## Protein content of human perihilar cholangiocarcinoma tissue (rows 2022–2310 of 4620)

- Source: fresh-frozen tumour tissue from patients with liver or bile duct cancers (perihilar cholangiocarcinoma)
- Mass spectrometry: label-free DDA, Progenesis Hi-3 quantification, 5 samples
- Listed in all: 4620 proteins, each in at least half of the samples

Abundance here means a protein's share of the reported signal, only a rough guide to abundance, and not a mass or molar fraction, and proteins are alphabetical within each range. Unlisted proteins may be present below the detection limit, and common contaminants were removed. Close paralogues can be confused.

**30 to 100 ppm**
- ABAT
- ABI3BP
- ACBD3
- ACLY
- ACOX3
- AHCYL1
- AIF1
- AKR1C3
- ALDH9A1
- ALG12
- ANO1
- ANTXR2
- AOX1
- AP3D1
- APEH
- APLP2
- APOBEC3C
- APOBR
- APOL2
- APP
- ARF5
- ARHGEF1
- ARPC1A
- ARSD
- ATL2
- ATP2B1
- ATP2B2
- ATP6AP1
- ATP6AP2
- ATP6V1C1
- ATP6V1D
- BAG6
- BET1
- BET1L
- BLVRA
- BTN3A1
- BZW1
- CADM1
- CALHM5
- CCDC124
- CCDC6
- CD2AP
- CD47
- CEMIP2
- CHCHD4
- CHD4
- CHST14
- CHTOP
- CKB
- CLDND1
- CLN6
- CMBL
- COG8
- COL4A1
- COQ5
- COQ8A
- COQ9
- COTL1
- CPOX
- CRP
- CSE1L
- CSNK2A2
- CYFIP2
- CYP2D6
- CYP2E1
- CYP3A5
- DARS2
- DDAH1
- DEFA1
- DIAPH1
- DLG1
- DNAJC1
- DNAJC13
- DNM1
- DPP3
- EFNB1
- EGFR
- EIF1AY
- EIF2AK2
- EIF3I
- EIF4H
- EMC8
- EMILIN1
- EPHX2
- EPS8L3
- ETF1
- FAM20B
- FAM98A
- FARSA
- FBXO2
- FCGBP
- FDFT1
- FIP1L1
- FKBP4
- FMO3
- FNDC3B
- FXR1
- G3BP1
- G6PD
- GALK1
- GALNS
- GAR1
- GIMAP1
- GLOD4
- GLS
- GNPAT
- GPR107
- GSTM3
- HAO1
- HDAC1
- HDHD3
- HIBCH
- HINT2
- HKDC1
- HMOX1
- HPRT1
- ICAM3
- IDH3G
- IGSF8
- IL1RAP
- IL4I1
- INPP5K
- ISOC1
- ITGAL
- KDELR3
- L2HGDH
- LAMB2
- LBR
- LDLR
- LMBRD2
- LPCAT1
- LRBA
- LRRC47
- LSAMP
- LTA4H
- LTBP2
- LYPLA1
- MAIP1
- MAN2B1
- MANF
- MAP1S
- MARCHF5
- METAP1
- MFF
- MFN1
- MLYCD
- MPST
- MPZL1
- MRPL17
- MRPL22
- MRPL38
- MRPL40
- MRPL47
- MRPL52
- MRPL9
- MRPS22
- MRPS5
- MYBBP1A
- MYO1D
- MYO1E
- NAAA
- NCBP1
- NCKAP1
- NLRX1
- NSFL1C
- NT5DC2
- NUMA1
- NUP160
- NUP98
- OAS3
- OCLN
- ODR4
- OPA3
- OTULINL
- P3H1
- PADI2
- PALM2AKAP2
- PCDH1
- PCNA
- PDCD4
- PDLIM4
- PDPR
- PDXDC1
- PEA15
- PEX14
- PITRM1
- PLD3
- PLIN2
- PLSCR4
- PLXDC2
- PPIC
- PPP1R12A
- PPP2R1B
- PPP3CA
- PRKCI
- PRMT1
- PROS1
- PRPS2
- PSMB2
- PSMB5
- PSMD6
- PTPRJ
- PYCARD
- RAB43
- RANBP2
- RECQL
- RFTN1
- RHOT1
- RNASET2
- RRAGB
- RRAGC
- SDF2
- SDR16C5
- SERPINB5
- SERPINB6
- SLC12A9
- SLC17A5
- SLC27A2
- SLC27A3
- SLC27A4
- SLC30A9
- SLC35A2
- SLC37A4
- SMARCA5
- SMC1A
- SMC3
- SNAP29
- SNRPB2
- SNU13
- SNX12
- SNX3
- SNX6
- SOAT1
- SPATS2L
- SPNS1
- SPON1
- SSRP1
- STBD1
- STRAP
- STX16
- STX6
- STXBP1
- SUN1
- SYNPO2
- TAMM41
- TARS1
- TAX1BP3
- TBRG4
- THSD4
- TMED1
- TMEM231
- TMEM68
- TOR1AIP2
- TPBG
- TSG101
- TSN
- TSPAN9
- TXNDC17
- UBQLN4
- UBXN1
- UGT2B15
- UGT2B17
- USP14
- USP39
- UXS1
- VAC14
- VBP1
- VNN2
- VPS26B
- VPS33B
- VPS4B
- VPS53
- YARS1
- YIF1B
- YIPF4
- YIPF6
- YKT6
- YME1L1
- ZNF207
- ZYX

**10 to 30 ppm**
- CKAP5
- CPSF6
- DNAJA3
- HSD17B6
- NIBAN1
- RAB25
- SLC1A1
- STUB1
- SYNPO